Title: Homo sapiens ZBTB38, Zinc finger and BTB domain-containing protein 38

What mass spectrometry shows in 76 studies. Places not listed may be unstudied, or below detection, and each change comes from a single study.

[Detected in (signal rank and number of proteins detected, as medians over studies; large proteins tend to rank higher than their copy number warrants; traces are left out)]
* NCI-H929 cells; rank 590 of 8500 (1 study)
* KMS-34 cells; rank 570 of 4700 (1 study)
* JJN-3 cells; rank 1600 of 8400 (1 study)
* Caco-2 cells; rank 2100 of 6000 (2 studies, 1600 to 2600)
* ARPE-19 cells; rank 2500 of 8300 (1 study)
* MM.1S cells; rank 2100 of 5400 (4 studies, 890 to 2600)
* cultured cancer cells; rank 2800 of 8300 (1 study)
* MDA-MB-231 cells; rank 2900 of 9300 (3 studies, 2100 to 4300)
* hTERT RPE-1 cells; rank 2600 of 7100 (1 study)
* AMO-1 cells; rank 2600 of 5300 (1 study)
* TIG-3 cells; rank 2900 of 6700 (1 study)
* MEL202 R625G-DEG cells; rank 3300 of 7900 (1 study)
* HT-1080 cells; rank 3600 of 8500 (2 studies, 3000 to 4200)
* bone marrow plasma cells; rank 3100 of 5900 (1 study)
* cholangiocytes; rank 3500 of 7500 (1 study)
* RCC4 cells; rank 3300 of 6300 (1 study)
* A549 cells (Homo sapiens with Influenza A virus); rank 4000 of 8800 (2 studies, 3800 to 4200)
* foreskin fibroblasts; rank 3700 of 7200 (1 study)
* A375 cells; rank 3600 of 6800 (5 studies, 2100 to 5100)
* mesenchymal stem cells; rank 3500 of 6300 (1 study)
* SK-MEL-28 cells; rank 4700 of 11000 (1 study)
* proximal tubular epithelial cells; rank 3600 of 6400 (1 study)
* LS180 cells; rank 4800 of 11000 (1 study)
* 1BR3-hTERT cells; rank 4000 of 7400 (1 study)
* A549 cells; rank 4300 of 8200 (3 studies, 4300 to 5400)
* fibroblasts; rank 4300 of 7600 (1 study)
* K029A cells; rank 4200 of 6600 (1 study)
* A549-hACE2 cells; rank 4400 of 6700 (1 study)
* BLM cells; rank 4800 of 7700 (1 study)
* A549-hACE2 cells (Homo sapiens with Severe acute respiratory syndrome coronavirus 2); rank 4500 of 6700 (1 study)
* Calu-3 cells (Homo sapiens with Severe acute respiratory syndrome coronavirus 2); rank 4900 of 7400 (1 study)
* Huh7 cells; rank 6000 of 11000 (1 study)
* SK-MEL-147 cells; rank 5300 of 8000 (1 study)
* kidney tubular epithelial cells; rank 6400 of 9200 (1 study)

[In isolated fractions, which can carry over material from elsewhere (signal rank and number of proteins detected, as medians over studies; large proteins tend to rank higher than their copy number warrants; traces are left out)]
* RPE1 cells, DNA-protein cross-links; rank 300 of 2200 (1 study)
* RPE1 cells, chromatin; rank 470 of 4600 (1 study)

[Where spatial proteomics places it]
* nucleus; NCI-H1568 cells, NCI-H1975 cells, NCI-H2009 cells, NCI-H727 cells
* nucleus, including nucleolus; HCC827 cells, NCI-H322 cells, U251 cells

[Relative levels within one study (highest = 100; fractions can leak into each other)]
* HCC1954 cells 100, HCC70 cells 82, HCC1937 cells 61, HCC1569 cells 59, down to LCC2 cells 40
* SUM149PT cells 100, MDA-MB-157 cells 95, HCC1143 cells 92, T47D cells 78, down to CAL-51 cells 49
* RPE1 cells 100, U2OS cells 16, HCT116 cells 9, HEK293T cells 5

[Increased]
* BRAF-inhibitor-resistant A375R vs parental A375, both DMSO-treated [BRAF-inhibitor-resistant human A375R melanoma cells selected with PLX4032 vs human A375 melanoma cells]: 2x (n=4)
* embryoid body differentiation vs undifferentiated stem cells [embryoid bodies differentiated from human H9 embryonic stem cells vs human H9 embryonic stem cells]: 1.5x (n=3)
* MG132 (from 2 h after infection) vs no MG132, in vaccinia virus infection at 12 h [human HFFF-TERT fibroblasts]: 1.8x (n=3)
* narciclasine (24 h) vs DMSO [human HMC3 microglial cells]: 1.5x (n=3)
* Torin2 (24 h) vs DMSO [human HMC3 microglial cells]: 3.8x (n=3)
* chronic BRAF-inhibitor resistant vs parental, both DMSO-treated [human K029A melanoma cells]: 2.8x (n=3)
* CDS2 knockout vs control sgRNA [human K562 leukemia cells]: 1.5x (n=4)
* palbociclib (7 days) vs DMSO, in serum-containing medium [human MDA-MB-231 breast cancer cells]: 1.8x (n=2)
* 500 nM brequinar (24 h) vs DMSO [human PaTu-8988T pancreatic cancer cells]: 1.4x (n=3)

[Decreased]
* osteogenic induction for 14 days vs growth medium (day 0), mock control cells [human ASC/TERT1 adipose-derived mesenchymal stem cells carrying an empty vector]: 1.7x (n=3)
* EBV infection (2 days) vs uninfected [primary B cells isolated from human peripheral blood and cultured]: 1.9x (n=3)
* EBV infection (4 days) vs uninfected [primary B cells isolated from human peripheral blood and cultured]: 1.9x (n=3)
* 5 µM FRB56 vs untreated [patient-derived GNS166 glioma stem cells cultured as adherent neural stem cell cultures]: quantified only in Control (n=4)
* NCGC-6782 (1 µM, 24 h) vs DMSO [human HT-1080 cells]: 2.8x (n=4)
* Inflachromene (5 days) vs untreated [proliferative early-passage human IMR90 lung fibroblasts]: 1.7x (n=3)
* serum starvation (0.01% FBS, 1 day) vs complete medium [proliferative early-passage human IMR90 lung fibroblasts]: 1.5x (n=3)
* iPSC 201B7 vs parental dermal fibroblasts [human induced pluripotent stem cells 201B7 vs human dermal fibroblasts HDF1388 in culture]: quantified only in Fibroblasts (n=3)
* pitavastatin plus GGPP vs pitavastatin alone, in BRAF-inhibitor resistant cells [human K029A melanoma cells]: 1.3x (n=3)
* tamoxifen-resistant (TAMR) vs parental, both serum-starved and unstimulated [human MCF7 breast cancer cells]: 3.5x (n=3)
* pomalidomide (24 h) vs DMSO [human MM.1S multiple myeloma cells]: 1.3x (n=2)
* IFN-γ (48 h) vs no IFN-γ, both with negative control siRNA [human NCI-H1944 lung adenocarcinoma cells]: 1.3x (n=3)
* IFN-γ (24 h) vs no IFN-γ, both with PTP4A1 siRNA [human NCI-H1944 lung adenocarcinoma cells]: 1.4x (n=3)
* IFN-γ (48 h) vs no IFN-γ, both with PTP4A1 siRNA [human NCI-H1944 lung adenocarcinoma cells]: 1.5x (n=3)
* sotorasib (5 days) vs DMSO [human pancreatic ductal adenocarcinoma cells]: 1.8x (n=3)
* palbociclib 6 days vs 2 days [human RPE1 cells arrested in G1 with palbociclib]: 1.4x (n=3)
* palbociclib alone (enlarged) vs palbociclib plus Torin1 for 6 days [human RPE1 cells arrested in G1 with palbociclib]: 2.1x (n=3)
* enlarged cells vs contact-inhibited cells, both in palbociclib for 6 days [human RPE1 cells arrested in G1 with palbociclib]: 1.4x (n=3)
* 6 h recovery vs no recovery after 1.75 mM formaldehyde, wild type [DNA-cross-linked proteins purified (PxP) from human RPE1 cells]: 3.2x (n=3)
* differentiation for 10 days vs undifferentiated, wild type [human SH-SY5Y neuroblastoma cells]: 2.5x (n=3)

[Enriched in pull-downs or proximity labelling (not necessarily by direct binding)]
* guanidine-extracted ECM-enriched fraction vs tissue lysis buffer soluble fraction [engineered vascular tissues (fibrin-based 3D hydrogels) from primary human aortic smooth muscle cells, deglycosylated]: 12x (n=7)
* IRF9-TurboID vs TurboID-GFP, both with IFN-α2 for 120 min [streptavidin pull-downs of biotinylated proteins from human MRC-5/hTERT lung fibroblasts expressing TurboID fusions]: quantified only in IRF9 120 min (n=3)
* CXXC1 pull-down vs IgG control [anti-IgG, anti-CXXC1 and anti-SETD1 immunoprecipitations from human multiple myeloma cells]: 3.2x (n=4)
* TurboID-TRIM52 pull-down vs TurboID-EGFP pull-down, both with epoxomicin [streptavidin pull-downs of biotinylated proteins from human RKO cells expressing TurboID-TRIM52 vs streptavidin pull-downs of biotinylated proteins from human RKO cells expressing TurboID-EGFP]: quantified only in TRIM52 epoxomicin (n=3)
* anti-SUMO2/3 IP vs control IgG IP, in wild-type cells [immunoprecipitates from human U2OS cells]: quantified only in WT SUMO2/3 IP (n=3)
* anti-SUMO2/3 IP vs control IgG IP, in SENP3 knockout cells [immunoprecipitates from human U2OS cells]: quantified only in KO SUMO2/3 IP (n=3)

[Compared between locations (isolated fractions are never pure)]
* nucleus vs cytosol, resting cells [Homo sapiens CD4+ T cells]: 8.1x higher (n=3)
* nuclear vs cytoplasmic fraction, mock-infected [Homo sapiens foreskin fibroblasts]: quantified only in Nucleus mock (n=3)

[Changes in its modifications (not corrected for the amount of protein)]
* S1153 phosphorylation (Q8NAP3): brigatinib (2.5 µM, 24 h) vs untreated [human OVCAR-8 ovarian cancer cells]: 1.7x higher (n=3)
* S1153 phosphorylation (Q8NAP3): USP7 inhibitor (2 h) vs untreated [human retinal pigment epithelial cells]: 1.6x higher (n=3)
* S1153 phosphorylation (Q8NAP3): USP7 inhibitor (4 h) vs untreated [human retinal pigment epithelial cells]: 1.7x higher (n=2)
* S1153 phosphorylation (Q8NAP3): okadaic acid vs untreated [human retinal pigment epithelial cells]: 2.2x higher (n=3)
* S1166 phosphorylation (Q8NAP3): HBSS starvation (1 h) vs fed DMEM [human A549 cells]: 2.5x higher (n=6)
* S1166 phosphorylation (Q8NAP3): copanlisib plus subasumstat (24 h) vs vehicle control (24 h) [human pancreatic ductal adenocarcinoma cells]: 4x higher (n=3)
* S130 phosphorylation (Q8NAP3): 10% serum (10 min) vs untreated [human cardiac myocytes (HCM) in culture]: 2.5x lower (n=4)
* S130 phosphorylation (Q8NAP3): MRTX1257 (72 h) vs DMSO [human NCI-H358 lung cancer cells]: 1.5x higher (n=4)
* S130 phosphorylation (Q8NAP3): PPP1R9B knockout vs parental cells [human MDA-MB-231 breast cancer cells]: 3.4x lower (n=3)
* S130 phosphorylation (Q8NAP3): brigatinib (2.5 µM, 24 h) vs untreated [human OVCAR-8 ovarian cancer cells]: 1.5x higher (n=3)
* S130 phosphorylation (Q8NAP3): copanlisib plus subasumstat (24 h) vs vehicle control (24 h) [human pancreatic ductal adenocarcinoma cells]: 2.1x higher (n=3)
* S130 phosphorylation (Q8NAP3): USP7 inhibitor (2 h) vs untreated [human retinal pigment epithelial cells]: 1.9x lower (n=3)
* S130 phosphorylation (Q8NAP3): USP7 inhibitor (4 h) vs untreated [human retinal pigment epithelial cells]: 2.4x lower (n=2)
* S130 phosphorylation (Q8NAP3): DYRK1A(WT)-SFB overexpression vs parental [human RPE-1 retinal pigment epithelial cells]: 1.6x lower (n=4)
* S200 phosphorylation (Q8NAP3): 10% serum (10 min) vs untreated [human cardiac myocytes (HCM) in culture]: 3x higher (n=4)
* S200 phosphorylation (Q8NAP3): 10% serum (10 min) vs untreated [human DLD-1 cells]: 28x higher (n=4)
* S243 phosphorylation (Q8NAP3): copanlisib plus subasumstat (24 h) vs vehicle control (24 h) [human pancreatic ductal adenocarcinoma cells]: 1.8x higher (n=3)
* S244 phosphorylation (Q8NAP3): brigatinib (2.5 µM, 24 h) vs untreated [human OVCAR-8 ovarian cancer cells]: 1.9x higher (n=3)
* S244 phosphorylation (Q8NAP3): copanlisib (24 h) vs vehicle control (24 h) [human pancreatic ductal adenocarcinoma cells]: 2.5x higher (n=3)
* S244 phosphorylation (Q8NAP3): copanlisib plus subasumstat (24 h) vs vehicle control (24 h) [human pancreatic ductal adenocarcinoma cells]: 2.3x higher (n=3)
* S244 phosphorylation (Q8NAP3): 8 days vs 0 min of differentiation [human pluripotent stem cells differentiating into cerebral organoids]: 2.7x higher (n=4)
* S288 phosphorylation (Q8NAP3): 10% serum (10 min) vs untreated [human DLD-1 cells]: 92x higher (n=4)
* S297 phosphorylation (Q8NAP3): copanlisib (24 h) vs vehicle control (24 h) [human pancreatic ductal adenocarcinoma cells]: 1.8x higher (n=3)
* S297 phosphorylation (Q8NAP3): copanlisib plus subasumstat (24 h) vs vehicle control (24 h) [human pancreatic ductal adenocarcinoma cells]: 1.7x higher (n=3)
* S307 phosphorylation (Q8NAP3): okadaic acid vs untreated [human retinal pigment epithelial cells]: 1.5x lower (n=3)
* S307 phosphorylation (Q8NAP3): DYRK1B-SFB overexpression (doxycycline, 36 h) vs DYRK1B control line [human RPE1 epithelial cells]: 1.4x lower (n=2)
* S307 phosphorylation (Q8NAP3): DYRK1A(WT)-SFB overexpression vs parental [human RPE-1 retinal pigment epithelial cells]: 1.5x lower (n=4)
* S307 phosphorylation (Q8NAP3): kinase-dead DYRK1A(K188R)-SFB vs wild-type DYRK1A-SFB overexpression [human RPE-1 retinal pigment epithelial cells]: 1.5x higher (n=4)
* S309 phosphorylation (Q8NAP3): copanlisib (24 h) vs vehicle control (24 h) [human pancreatic ductal adenocarcinoma cells]: 1.8x higher (n=3)
* S309 phosphorylation (Q8NAP3): copanlisib plus subasumstat (24 h) vs vehicle control (24 h) [human pancreatic ductal adenocarcinoma cells]: 1.8x higher (n=3)
* S309 phosphorylation (Q8NAP3): okadaic acid vs untreated [human retinal pigment epithelial cells]: 1.6x lower (n=3)
* S801 phosphorylation (Q8NAP3): DYRK1A(WT)-SFB overexpression vs parental [human RPE-1 retinal pigment epithelial cells]: 2.6x lower (n=4)
* S801 phosphorylation (Q8NAP3): kinase-dead DYRK1A(K188R)-SFB vs wild-type DYRK1A-SFB overexpression [human RPE-1 retinal pigment epithelial cells]: 1.8x higher (n=4)
* S947 phosphorylation (Q8NAP3): brigatinib (2.5 µM, 24 h) vs untreated [human OVCAR-8 ovarian cancer cells]: 1.6x higher (n=3)
* S947 phosphorylation (Q8NAP3): copanlisib (24 h) vs vehicle control (24 h) [human pancreatic ductal adenocarcinoma cells]: 2x higher (n=3)
* S947 phosphorylation (Q8NAP3): 1 day vs 0 min of differentiation [human pluripotent stem cells differentiating into cerebral organoids]: 1.6x higher (n=4)
* S947 phosphorylation (Q8NAP3): 8 days vs 0 min of differentiation [human pluripotent stem cells differentiating into cerebral organoids]: 3.7x higher (n=4)
* S947 phosphorylation (Q8NAP3): MRTX1257 (72 h) vs DMSO [human SW837 colorectal cancer cells]: 1.6x higher (n=4)
* T976 phosphorylation (Q8NAP3): copanlisib plus subasumstat (24 h) vs vehicle control (24 h) [human pancreatic ductal adenocarcinoma cells]: 5.1x higher (n=3)